# At3g11780 MD-2-related lipid recognition domain-containing protein / ML domain-containing protein in Arabidopsis thaliana

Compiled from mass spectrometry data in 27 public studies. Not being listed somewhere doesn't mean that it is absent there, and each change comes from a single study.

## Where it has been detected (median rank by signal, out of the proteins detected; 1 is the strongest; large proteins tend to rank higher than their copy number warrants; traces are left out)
- seed  no. 1200 of 7800 (1 study)
- mature pollen  no. 1200 of 3700 (1 study)
- seedling  no. 1400 of 4500 (8 studies, middle half 960 to 2200)
- dry seed  no. 1300 of 2800 (1 study)
- whole plant  no. 1700 of 4600 (4 studies, 1300 to 3500)
- root  no. 1900 of 5700 (4 studies, 450 to 3000)
- leaf  no. 1600 of 3100 (6 studies, 810 to 2300)
- seedling (Arabidopsis thaliana with Actinacidiphila cocklensis)  no. 1500 of 2400 (1 study)
- seedling (Arabidopsis thaliana with Actinacidiphila bryophytorum)  no. 1500 of 2400 (1 study)
- leaf epidermis  no. 2000 of 3700 (1 study)
- leaf epidermis (Arabidopsis thaliana with Fusarium graminearum)  no. 2400 of 3600 (1 study)
- shoot  no. 2900 of 5000 (2 studies, 1700 to 4100)

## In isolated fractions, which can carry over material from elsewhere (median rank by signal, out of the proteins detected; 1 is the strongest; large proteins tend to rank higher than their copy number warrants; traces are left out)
- seed, polysomes  no. 1400 of 5300 (1 study)
- seed, monosomes  no. 1700 of 6300 (1 study)

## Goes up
- Arabidopsis thaliana Col-0 plants; carbon starvation vs control with carbon: 1.5-fold (n=4)
- Arabidopsis thaliana Col-0 plants; nitrogen starvation vs control with nitrogen: 1.8-fold (n=4)
- Arabidopsis thaliana plants; nitrogen starvation vs control with nitrogen, in atg5 knockout: 3.3-fold (n=4)
- Arabidopsis thaliana plants; nitrogen starvation vs control with nitrogen, in atg7 knockout: 4-fold (n=4)
- Arabidopsis thaliana plants; nitrogen starvation vs control with nitrogen, in atg8 nine-gene mutant: 3.1-fold (n=4)

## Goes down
- apoplastic cell wall-associated proteins extracted with CaCl2 from rosettes of Arabidopsis thaliana accession Col-0; cold acclimation vs non-acclimated: 1.9-fold (n=4)